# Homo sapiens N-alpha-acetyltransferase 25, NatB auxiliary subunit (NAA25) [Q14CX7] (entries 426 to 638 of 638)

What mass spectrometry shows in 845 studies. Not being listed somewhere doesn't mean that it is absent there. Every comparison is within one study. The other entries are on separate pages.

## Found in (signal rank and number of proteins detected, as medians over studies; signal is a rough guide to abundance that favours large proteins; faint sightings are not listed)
  CCRF-CEM cells | no. 2400 of 3600 (1 study)
  dentate gyrus | no. 2800 of 4900 (1 study)
  Hs 578T cells | no. 3000 of 5600 (2 studies, 2400 to 3500)
  bronchial epithelial cells (Homo sapiens with Severe acute respiratory syndrome coronavirus 2) | no. 2900 of 5400 (1 study)
  BT40 cells | no. 2700 of 4600 (1 study)
  synovial fibroblasts | no. 3100 of 6000 (1 study)
  prostate | no. 2700 of 4700 (2 studies, 1600 to 3800)
  jejunal enteroids | no. 3300 of 6700 (1 study)
  EBC-1 cells | no. 3400 of 7100 (1 study)
  hepatic stellate cells | no. 3200 of 6400 (1 study)
  monocyte-derived mature dendritic cells | no. 2500 of 3800 (1 study)
  SKM-1 cells | no. 3100 of 6000 (1 study)
  retinal pigment epithelium | no. 3400 of 7100 (1 study)
  HaCaT cells (Homo sapiens with Human alphaherpesvirus 1) | no. 3100 of 5800 (1 study)
  hematopoietic stem cells | no. 2400 of 3500 (1 study)
  colon goblet cells | no. 3400 of 6800 (1 study)
  HMC3 cells | no. 3700 of 8100 (2 studies, 2200 to 5200)
  renal proximal tubular epithelial cells (Homo sapiens with BK polyomavirus) | no. 3600 of 7500 (1 study)
  renal proximal tubular epithelial cells | no. 3600 of 7500 (1 study)
  cortical organoids | no. 3100 of 5400 (2 studies)
  SK-N-SH cells (Homo sapiens with Severe acute respiratory syndrome coronavirus 2) | no. 2900 of 4600 (1 study)
  OCI-AML3 cells | no. 2800 of 4300 (3 studies, 2700 to 2800)
  AC16 cells (Homo sapiens with Severe acute respiratory syndrome coronavirus 2) | no. 2800 of 4400 (1 study)
  monocyte-derived mature dendritic cells (Homo sapiens with Human alphaherpesvirus 1) | no. 2700 of 3900 (1 study)
  pancreas | no. 3100 of 5400 (2 studies, 2400 to 3900)
  DKFZ-BT40 cells | no. 3200 of 5600 (1 study)
  colon mucosa | no. 3000 of 4900 (1 study)
  valve interstitial cells | no. 3800 of 7600 (1 study)
  luminal progenitor cells | no. 3300 of 5800 (1 study)
  bronchial epithelial cells | no. 3200 of 5500 (1 study)
  451Lu cells | no. 2700 of 4000 (1 study)
  IMR-90 cells | no. 3800 of 7500 (1 study)
  A549-ACE2 cells (Homo sapiens with Severe acute respiratory syndrome-related coronavirus) | no. 3300 of 5700 (1 study)
  intestinal organoid monolayers (Homo sapiens with microbial community) | no. 3500 of 6300 (1 study)
  CD34+ bone marrow cells | no. 2800 of 4100 (1 study)
  prefrontal cortex | no. 4100 of 8500 (1 study)
  telencephalic organoids | no. 3400 of 5900 (1 study)
  CD4+ CAR-T cells | no. 3200 of 5100 (1 study)
  transplanted colon organoids | no. 3700 of 6700 (1 study)
  DKFZ-BT66 cells | no. 3400 of 5700 (1 study)
  pancreatic neuroendocrine neoplasm | no. 3800 of 7000 (1 study)
  pancreatic tumor | no. 4100 of 8200 (2 studies, 3800 to 4400)
  colon | no. 3100 of 4800 (3 studies, 2800 to 4600)
  HBEC3-KT cells | no. 3100 of 4600 (1 study)
  mobilized peripheral blood CD34+ cells | no. 4200 of 8300 (1 study)
  oral squamous cell carcinoma | no. 3100 of 4600 (1 study)
  cerebral cortex | no. 3400 of 5500 (1 study)
  synovial membrane | no. 3800 of 7000 (1 study)
  peripheral blood mononuclear cells | no. 3700 of 6300 (3 studies, 3200 to 4300)
  kidney cortex | no. 3700 of 6200 (1 study)
  leukemic stem/progenitor cells | no. 4200 of 7800 (1 study)
  blood neutrophils | no. 3400 of 5000 (1 study)
  pleura | no. 3600 of 5500 (1 study)
  pancreatic stroma | no. 3500 of 5300 (1 study)
  exocrine pancreas parenchyma | no. 3700 of 5900 (1 study)
  articular chondrocytes | no. 4100 of 7200 (1 study)
  AMO-1 cells | no. 3500 of 5300 (1 study)
  RCC4 cells | no. 3900 of 6300 (1 study)
  pelvis | no. 3600 of 5400 (1 study)
  iPSC-derived cardiac cells | no. 4100 of 6800 (1 study)
  myocardium | no. 3800 of 6000 (1 study)
  left atrium | no. 3700 of 5300 (1 study)
  vertebra | no. 3800 of 5700 (1 study)
  breast | no. 4100 of 6600 (2 studies, 3800 to 4500)
  adrenal gland | no. 4300 of 6900 (2 studies, 4100 to 4500)
  MD55A3 cells | no. 4500 of 7700 (1 study)
  white matter | no. 4300 of 6900 (1 study)
  esophagus | no. 4100 of 5900 (2 studies, 4000 to 4100)
  choroid plexus organoids | no. 4200 of 6300 (1 study)
  peripheral blood leukemia cells | no. 4000 of 5800 (1 study)
  brain | no. 4200 of 6300 (1 study)
  metastatic pancreatic ductal adenocarcinoma tumor | no. 4400 of 7000 (1 study)
  differentiated neural progenitor cells | no. 4100 of 5900 (1 study)
  PEO1 cells | no. 4300 of 6300 (1 study)
  head and neck squamous cell carcinoma tumor | no. 5200 of 9200 (1 study)
  CD8+ CAR-T cells | no. 4400 of 6400 (1 study)
  iPSC-derived midbrain dopaminergic neurons | no. 4600 of 6800 (2 studies, 4400 to 4900)

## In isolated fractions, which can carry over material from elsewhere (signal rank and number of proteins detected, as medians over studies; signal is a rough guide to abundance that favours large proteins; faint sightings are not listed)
  PANC-1 cells, culture medium | no. 280 of 2800 (1 study)
  fibroblasts, organelles (Homo sapiens with Murine respirovirus) | no. 610 of 6700 (1 study)
  HEK293F cells, sucrose cushion pellet | no. 360 of 2000 (1 study)
  fibroblasts, organelles | no. 650 of 6700 (1 study)
  MT-2 cells, culture medium (Homo sapiens with human T-lymphotropic virus 1) | no. 230 of 830 (1 study)
  glioblastoma cells, culture medium | no. 440 of 2300 (1 study)
  MCF-7 cells, extracellular vesicles | no. 430 of 2000 (1 study)
  MDA-MB-231 cells, culture medium | no. 520 of 2800 (2 studies, 510 to 530)
  HBEC34-KT cells, culture medium | no. 800 of 5000 (1 study)
  LS1034 cells, culture medium | no. 860 of 5700 (1 study)
  lung cancer cell lines, culture medium | no. 800 of 4100 (1 study)
  T128 cells, cell surface | no. 660 of 2800 (1 study)
  PC-3 cells, extracellular vesicles | no. 790 of 3600 (1 study)
  MDA-MB-231 cells, sheddome supernatant | no. 600 of 2100 (1 study)
  pancreatic cancer cell lines, culture medium | no. 890 of 4100 (1 study)
  HEK293 cells, cytosol | no. 840 of 3500 (1 study)
  MIA PaCa-2 cells, culture medium | no. 730 of 2600 (1 study)
  cancer-associated fibroblasts, culture medium | no. 930 of 4100 (1 study)
  colorectal cancer cell lines, culture medium | no. 960 of 4100 (1 study)
  Huh7 cells, cytoplasm | no. 1100 of 5700 (1 study)
  SW480 cells, culture medium | no. 1100 of 5100 (1 study)
  fibroblasts, nucleus | no. 1400 of 6600 (1 study)
  HEK293 cells, soluble fraction | no. 1100 of 4300 (1 study)
  fibroblasts, nucleus (Homo sapiens with Murine respirovirus) | no. 1400 of 6600 (1 study)
  K562 cells, NP-40-soluble fraction | no. 1300 of 5400 (1 study)
  fibroblasts, cytosol | no. 1400 of 6100 (1 study)
  fibroblasts, cytosol (Homo sapiens with Murine respirovirus) | no. 1400 of 5900 (1 study)
  IMR-90 cells, soluble fraction | no. 2100 of 7100 (1 study)

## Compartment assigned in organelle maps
  cytosol, including cytoskeleton | HCC827 cells, NCI-H322 cells

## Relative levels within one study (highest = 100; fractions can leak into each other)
  liver sinusoidal endothelial cells 100, hepatic stellate cells 68, Kupffer cells 14, hepatocytes 9
  RKO cells 100, induced pluripotent stem cells 84, HT-29 cells 52
  UT-7 cells 100, MM6 cells 89, NB4 cells 85, SET-2 cells 82, down to THP-1 cells 32
  A375 cells 100, SK-MEL-3 cells 94, G-361 cells 71, SH-4 cells 64, down to SK-MEL-1 cells 25
  COR-L24 cells 100, TT cells 78, SU.86.86 cells 58, KYSE-270 cells 39
  2102Ep cells 100, embryonic stem cells 91, foreskin fibroblasts 34
  SK-BR-3 cells membranes 100, PNT2 cells membranes 42
  SK-N-AS cells 100, HEK293T cells 83, CAL-33 cells 64, Jurkat cells 48
  HCT116 cells 100, HEK293T cells 91, U2OS cells 58, RPE1 cells 53
  PLC/PRF/5 cells 100, HLF cells 76, Huh7 cells 75, SNU-182 cells 74, down to SNU-387 cells 46
  AsPC-1 cells 100, Panc 10.05 cells 61, MIA PaCa-2 cells 47, HPAC cells 45, down to SW1990 cells 40
  PLC/PRF/5 cells 100, HLF cells 76, Huh7 cells 75, SNU-182 cells 74, down to SNU-387 cells 45
  NIH:OVCAR-3 cells 100, A2780 cells 96, ES-2 cells 75, JHOC-5 cells 68, down to IGROV1 cells 44
  T47D cells mitochondria 100, MDA-MB-231 cells mitochondria 3, MCF-12F cells mitochondria 2

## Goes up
  22Rv1 prostate cancer cells vs benign RWPE-1 cells, both in MEM [human 22Rv1 prostate cancer cells vs human RWPE-1 benign prostate epithelial cells]: 1.8-fold (n=3)
  EBV infection (2 days) vs uninfected [primary B cells isolated from human peripheral blood and cultured]: 1.4-fold (n=3)
  EBV infection (4 days) vs uninfected [primary B cells isolated from human peripheral blood and cultured]: 1.6-fold (n=3)
  EBV infection (7 days) vs uninfected [primary B cells isolated from human peripheral blood and cultured]: 1.5-fold (n=3)
  EBV infection (14 days) vs uninfected [primary B cells isolated from human peripheral blood and cultured]: 1.4-fold (n=3)
  SARS-CoV-2 infection (24 h) vs mock [human Calu-3 cells]: 1.5-fold (n=3)
  48 h after BCR stimulation vs before stimulation [primary chronic lymphocytic leukemia B cells from peripheral blood of patients, cultured ex vivo]: 2.4-fold (n=6)
  96 h after BCR stimulation vs before stimulation [primary chronic lymphocytic leukemia B cells from peripheral blood of patients, cultured ex vivo]: 4-fold (n=6)
  colorectal cancer tumor vs adjacent normal tissue [colon tissue from colorectal cancer patients]: 2-fold (n=45)
  auranofin vs untreated control [human HCT116 colorectal carcinoma cells]: 1.5-fold (n=3)
  MG132 vs DMSO in cysteine-free medium [human HEK293T cells]: 1.6-fold (n=4)
  HNF4A DNA-binding domain deletion vs wild type, at day 16 [immature hepatocytes (day 16 of differentiation) derived from human embryonic stem cells]: 1.6-fold (n=4)
  iPSC 201B7 vs parental dermal fibroblasts [human induced pluripotent stem cells 201B7 vs human dermal fibroblasts HDF1388 in culture]: 1.5-fold (n=3)
  differentiation day 4 (96 h) vs proliferating myoblasts (day -1) [immortalized human KM155C25 skeletal muscle satellite cells]: 1.4-fold (n=3)
  hepatocellular carcinoma tumor vs adjacent non-tumor tissue [liver tissue from patients with hepatocellular carcinoma]: 3-fold (n=124)
  hepatocellular carcinoma tumor vs matched adjacent non-tumor tissue [liver tissue of hepatocellular carcinoma patients]: 3-fold (n=8)
  lymphocyte-rich hepatocellular carcinoma vs adjacent normal tissue [formalin-fixed paraffin-embedded liver tissue from patients with hepatocellular carcinoma]: 1.5-fold (n=13)
  stimulation (anti-CD3/CD28, IL-12, IL-18, 18 h) vs IL-2 only [IL-2 expanded human MAIT cells isolated from blood and cultured]: 1.5-fold (n=4)
  PC3 prostate cancer cells vs benign RWPE-1 cells, both in MEM [human PC3 prostate cancer cells vs human RWPE-1 benign prostate epithelial cells]: 1.8-fold (n=3)
  signet ring carcinoma cells vs non-cancerous epithelial cells [laser-microdissected cells from formalin-fixed prostate tissue of a patient with signet ring cell carcinoma]: 2-fold (n=3)

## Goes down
  term vs second trimester gestation [extracellular vesicles isolated from human amniotic fluid]: 2.2-fold (n=6)
  osteogenic induction for 14 days vs growth medium (day 0), mock control cells [human ASC/TERT1 adipose-derived mesenchymal stem cells carrying an empty vector]: 1.9-fold (n=3)
  osteogenic induction for 14 days vs growth medium (day 0), control shRNA cells [human ASC/TERT1 adipose-derived mesenchymal stem cells carrying a control shRNA vector]: 1.9-fold (n=3)
  24 h after induction vs uninduced, both DMSO vehicle [chromatin fraction of human BLaER1 cells]: 1.5-fold (n=3)
  cortical organoids (IDMA medium) vs undifferentiated iPSCs [10-week cortical organoids differentiated from human induced pluripotent stem cells vs human induced pluripotent stem cells (UCLiOO017-A-1 line)]: 2.1-fold (n=3)
  cortical organoids (BrainPhys medium) vs undifferentiated iPSCs [10-week cortical organoids differentiated from human induced pluripotent stem cells vs human induced pluripotent stem cells (UCLiOO017-A-1 line)]: 4.4-fold (n=3)
  conversion into adipocyte-like cells vs non-converted fibroblasts [normal human dermal fibroblasts cultured in vitro]: 4.1-fold (n=6)
  3D bioreactor vs 2D plate culture, supermeres [conditioned medium of human DiFi colorectal cancer cells]: 5.2-fold (n=3)
  embryoid body differentiation vs undifferentiated stem cells [embryoid bodies differentiated from human HS980 embryonic stem cells vs human HS980 embryonic stem cells]: 1.3-fold (n=3)
  gefitinib-resistant HCC827/GR vs parental HCC827 [human HCC827 lung adenocarcinoma cells]: 1.6-fold (n=3)
  MRPS27 knockout vs wild type [human HEK293 cells]: 2.2-fold (n=4)
  chronic heat stress 39 °C for 4 days vs 37 °C, wild type [human HEK293T cells]: 2-fold (n=3)
  chronic heat stress 39 °C for 4 days vs 37 °C, Hsp90α knockout [human HEK293T cells]: 1.8-fold (n=3)
  chronic heat stress 39 °C for 4 days vs 37 °C, Hsp90β knockout [human HEK293T cells]: 1.8-fold (n=3)
  MG132 (from 2 h after infection) vs no MG132, in vaccinia virus infection at 12 h [human HFFF-TERT fibroblasts]: 1.3-fold (n=3)
  Torin2 (24 h) vs DMSO [human HMC3 microglial cells]: 1.9-fold (n=3)
  day 7 vs day 0 of differentiation [human imBMEP-A immortalized bone marrow erythroid progenitor cells]: 6.8-fold (n=8)
  induced hepatocytes vs iPSCs, both control [induced hepatocytes differentiated from human iPSCs in culture vs human induced pluripotent stem cells]: 1.7-fold (n=5)
  Ngn2-induced neurons (18 days) vs hiPSCs [human hiPSC-derived Ngn2-induced neurons vs human hiPSCs]: 2-fold (n=2)
  day 1 vs day 0 of neuronal differentiation [H9 human embryonic stem cells differentiating into induced neurons by NGN2 induction]: 1.3-fold (n=2)
  day 2 vs day 0 of neuronal differentiation [H9 human embryonic stem cells differentiating into induced neurons by NGN2 induction]: 1.5-fold (n=2)
  day 4 vs day 0 of neuronal differentiation [H9 human embryonic stem cells differentiating into induced neurons by NGN2 induction]: 1.7-fold (n=2)
  day 6 vs day 0 of neuronal differentiation [H9 human embryonic stem cells differentiating into induced neurons by NGN2 induction]: 1.9-fold (n=2); this study has 3 more such comparisons
  9 days of differentiation vs undifferentiated iPSCs [human iPSC-derived NGN2-induced glial-free excitatory neurons (igNeurons) differentiated from iPSCs]: 1.5-fold (n=3)
  day 40 neurons vs undifferentiated iPSCs [human iPSC-derived NGN2-induced glial-free excitatory neurons (igNeurons) differentiated from iPSCs]: 2.1-fold (n=3)
  day 7 of neuronal induction vs undifferentiated iPSCs [human iPSC-derived cells carrying doxycycline-inducible NGN2, cultured feeder-free]: 1.8-fold (n=3)
  day 14 of neuronal induction vs undifferentiated iPSCs [human iPSC-derived cells carrying doxycycline-inducible NGN2, cultured feeder-free]: 2.2-fold (n=3)
  day 60 vs day 5 of maturation, wild type [human iPSC-derived cardiomyocytes]: 2.2-fold (n=3)
  day 17 of differentiation vs day 0 [human induced pluripotent stem cells differentiated into keratinocytes in culture]: 1.6-fold (n=5)
  day 3 of neuronal differentiation vs undifferentiated iPSCs [human KOLF2.1J iPSCs differentiated into neurons in culture]: 1.5-fold (n=5)
  day 7 of neuronal differentiation vs undifferentiated iPSCs [human KOLF2.1J iPSCs differentiated into neurons in culture]: 3.2-fold (n=5)
  day 10 of neuronal differentiation vs undifferentiated iPSCs [human KOLF2.1J iPSCs differentiated into neurons in culture]: 3.3-fold (n=5)
  day 14 of neuronal differentiation vs undifferentiated iPSCs [human KOLF2.1J iPSCs differentiated into neurons in culture]: 3.3-fold (n=5); this study has 2 more such comparisons
  day 5 vs day 0 of doxycycline-induced NGN3 differentiation [human NGN3-inducible iPSC-derived neurons (NGN3m line) differentiated in culture]: 2.6-fold (n=3)
  day 5 vs day 3 of doxycycline-induced NGN3 differentiation [human NGN3-inducible iPSC-derived neurons (NGN3m line) differentiated in culture]: 2-fold (n=3)
  day 4 of differentiation vs day 0 iPSCs [human Ff-I01 iPSCs differentiated into hepatocyte-like cells in 2D culture]: 1.6-fold (n=2)
  day 7 of differentiation vs day 0 iPSCs [human Ff-I01 iPSCs differentiated into hepatocyte-like cells in 2D culture]: 2.8-fold (n=3)
  day 9 of differentiation vs day 0 iPSCs [human Ff-I01 iPSCs differentiated into hepatocyte-like cells in 2D culture]: 2.6-fold (n=3)
  day 11 of differentiation vs day 0 iPSCs [human Ff-I01 iPSCs differentiated into hepatocyte-like cells in 2D culture]: 2.5-fold (n=3); this study has 3 more such comparisons
  apical-out suspension culture vs Matrigel culture, both in differentiation medium for 6 days [human jejunal enteroids derived from adult stem cells]: 2.1-fold (n=4)
  100 nM CG-428 (2 h) vs DMSO [human KM-12 colorectal cancer cells]: 1.5-fold (n=3)
  day 15 of differentiation vs day 0, wild type [human LUHMES cells differentiated towards neurons in culture]: 2.8-fold (n=3)
  palbociclib (7 days) vs DMSO, in serum-containing medium [human MDA-MB-231 breast cancer cells]: 1.4-fold (n=2)
  500 nM brequinar (7 days) vs DMSO [human PaTu-8902 pancreatic cancer cells]: 1.5-fold (n=3)
  5 uM brequinar (24 h) vs DMSO [human PaTu-8988T pancreatic cancer cells]: 1.4-fold (n=3)
  day 3 vs day 0 of neuronal induction, 2D culture [human ReNcell neural stem cells differentiated into neurons]: 1.5-fold (n=2)
  day 8 vs day 0 of neuronal induction, 2D culture [human ReNcell neural stem cells differentiated into neurons]: 1.9-fold (n=2)
  day 18 vs day 0 of neuronal induction, 2D culture [human ReNcell neural stem cells differentiated into neurons]: 1.9-fold (n=2)
  day 8 vs day 0 of neuronal induction, 3D culture [human ReNcell neural stem cells differentiated into neurons]: 1.7-fold (n=2)
  day 18 vs day 0 of neuronal induction, 3D culture [human ReNcell neural stem cells differentiated into neurons]: 2-fold (n=2)
  retinoic acid (7 days) vs vehicle [human SH-SY5Y neuroblastoma cells]: 2.2-fold (n=3)
  differentiated vs undifferentiated, wild type [human SH-SY5Y neuroblastoma cells]: 1.8-fold (n=3)
  retinoic acid in 10% FBS for 6 days vs undifferentiated [human SH-SY5Y neuroblastoma cells]: 1.7-fold (n=3)
  10 µM L41 (72 h) vs untreated [human U251 glioblastoma cells]: 1.6-fold (n=3)

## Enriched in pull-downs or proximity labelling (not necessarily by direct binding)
  IL-23alpha co-IP vs empty vector, both UV-irradiated [co-immunoprecipitates from transfected human cells]: 2.6-fold (n=3)
  FLAG-SMG5 pull-down vs FLAG control [anti-FLAG pull-downs from doxycycline-induced human Flp-In T-REx 293 stable cell lines]: quantified only in SMG5 bait (n=4)
  PARP10 pull-down vs control pull-down [His-PARP10 pull-downs from human HCT116 cell lysate]: quantified only in PARP10 (n=4)
  K57A-Rlig1 pull-down vs bead control, menadione-treated cells [pull-downs with recombinant K57A-Rlig1 from lysates of human HEK293 Rlig1-knockout cells vs pull-downs with beads alone from lysates of human HEK293 Rlig1-knockout cells]: 3.3-fold (n=3)

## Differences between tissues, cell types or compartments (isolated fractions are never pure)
  embryonal carcinoma cells vs foreskin fibroblasts [Homo sapiens]: 3.2-fold higher (n=3)
  nucleus vs cytosol, resting cells [Homo sapiens CD4+ T cells]: 3.2-fold lower (n=3)
  membrane/organelle fraction vs cytosol, resting cells [Homo sapiens CD4+ T cells]: 3.7-fold lower (n=3)
  nucleus vs cytoplasm in mock-infected cells [Homo sapiens cultured cells]: 13-fold lower (n=4)
  cultured fibroblasts vs cultured keratinocytes [Homo sapiens]: 2.7-fold higher (n=5)
  exomeres vs extracellular vesicle pellet, 2D culture [conditioned medium of human DiFi colorectal cancer cells]: quantified only in Exomere 2D (n=3)
  supermeres vs extracellular vesicle pellet, 2D culture [conditioned medium of human DiFi colorectal cancer cells]: quantified only in Supermere 2D (n=3)
  embryonic stem cells vs foreskin fibroblasts [Homo sapiens]: 2.7-fold higher (n=3)
  hepatic stellate cells vs hepatocytes [Homo sapiens]: 5.7-fold higher (n=3)
  HT-29 cells vs iPSCs [Homo sapiens]: 1.6-fold lower (n=3)
  KURAMOCHI vs NIHOVCAR3 cells [Homo sapiens]: 1.7-fold lower (n=6)
  liver sinusoidal endothelial cells vs hepatocytes [Homo sapiens]: 12-fold higher (n=3)
  MoVes vs small EVs [extracellular vesicles from human MDA-MB-231 breast cancer cells]: 2.6-fold higher (n=3)
  PC3 vs 22RV1 cells, both vehicle controls in full medium [Homo sapiens]: 2.3-fold higher (n=2)

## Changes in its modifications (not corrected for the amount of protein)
  K48 acetylation (Q14CX7): MS-275 (3 µM, 24 h) vs untreated [human HAP1 cells]: 1.4-fold higher (n=3)